Mlxip – MLX-interacting protein in Mus musculus

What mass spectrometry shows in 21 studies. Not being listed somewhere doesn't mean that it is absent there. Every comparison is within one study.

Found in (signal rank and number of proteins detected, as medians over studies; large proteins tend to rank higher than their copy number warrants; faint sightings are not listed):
colon [no. 3300 of 9400 (2 studies, 1100 to 5500)]
ML-1 cells [no. 4100 of 7100 (1 study)]
large intestine [no. 4500 of 7300 (1 study)]
CD8+ T cells [no. 4700 of 7700 (1 study)]
B cells [no. 4700 of 7500 (1 study)]
T cells [no. 5200 of 7400 (1 study)]
embryonic fibroblasts [no. 5800 of 9000 (1 study)]
blood progenitor cells [no. 5700 of 8300 (1 study)]
glomeruli [no. 6700 of 9700 (1 study)]

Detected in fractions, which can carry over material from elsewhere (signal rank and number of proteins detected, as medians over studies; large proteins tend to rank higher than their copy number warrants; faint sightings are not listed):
embryonic stem cells, chromatin [no. 2300 of 7900 (1 study)]

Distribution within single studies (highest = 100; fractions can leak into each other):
lung 100, stomach 22, large intestine 18

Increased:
TLR9 ligand added vs none, in wild-type B cells stimulated with anti-IgM and anti-CD40 [splenic CD23+ B cells from mice, purified and stimulated in vitro]: 1.5× (n=4)
TLR9 ligand added vs none, in Rock1 knockout B cells stimulated with anti-IgM and anti-CD40 [splenic CD23+ B cells from mice, purified and stimulated in vitro]: 1.5× (n=4)
IgE and IL-4 vs untreated [cultured primary mouse mast cells]: 1.8× (n=4)
IL-4 and IL-33 vs untreated [cultured primary mouse mast cells]: 1.7× (n=4)
CpG vs mock [MutuDC dendritic cell line from mouse]: 2.2× (n=3)
fluvastatin pre-treatment vs none, both LPS + IL-4 in cholesterol-free medium [splenic B cells from adult C57BL/6J mice]: 2.2× (n=4)

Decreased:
activated vs naive [primary B cells from mouse lymph nodes]: 2.2× (n=3)
anti-CD40 + IL-4 (40 h) vs naive [B cells purified from lymph nodes of adult C57BL/6 mice]: 2.2× (n=3)
anti-IgM (40 h) vs naive [B cells purified from lymph nodes of adult C57BL/6 mice]: 1.8× (n=3)
anti-IgM + anti-CD40 (40 h) vs naive [B cells purified from lymph nodes of adult C57BL/6 mice]: 1.7× (n=3)
anti-IgM + anti-CD40 + IL-4 (40 h) vs naive [B cells purified from lymph nodes of adult C57BL/6 mice]: 2× (n=3)
anti-IgM + IL-4 (40 h) vs naive [B cells purified from lymph nodes of adult C57BL/6 mice]: 1.8× (n=3)
wild-type C. rodentium-attached cells (6 dpi) vs uninfected [EpCAM+ colonic epithelial cells sorted from distal colon of C57BL/6 mice]: 1.7× (n=3)
CYLD-deficient vs wild-type, day 3 of reprogramming [mouse embryonic fibroblasts and early iPSC colonies during reprogramming with Yamanaka factors]: 1.7× (n=3)
bleomycin-induced fibrosis at day 28 vs healthy day 0 [lung tissue of mice]: 2.2× (n=4)

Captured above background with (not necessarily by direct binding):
double-stranded ISD vs single-stranded ISD DNA [nucleic acid affinity pull-downs from lysates of mouse RAW 264.7 macrophages]: 37× (n=4)

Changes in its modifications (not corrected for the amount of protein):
S33 phosphorylation (Q2VPU4): EPO vs untreated, wild-type JAK2 [mouse Ba/F3 pro-B cells expressing JAK2]: 2.4× higher (n=4)
S39 phosphorylation (Q2VPU4): EPO vs untreated, wild-type JAK2 [mouse Ba/F3 pro-B cells expressing JAK2]: 2.4× higher (n=4)
S9 phosphorylation (Q2VPU4): HBSS starvation (1 h) vs fed DMEM, in ULK1-re-expressing cells [ULK1/ULK2 double knockout mouse embryonic fibroblasts]: 1.5× lower (n=5)
T35 phosphorylation (Q2VPU4): antimycin A vs untreated, both insulin-stimulated [mouse 3T3-L1 adipocytes differentiated in culture]: 1.9× lower (n=4)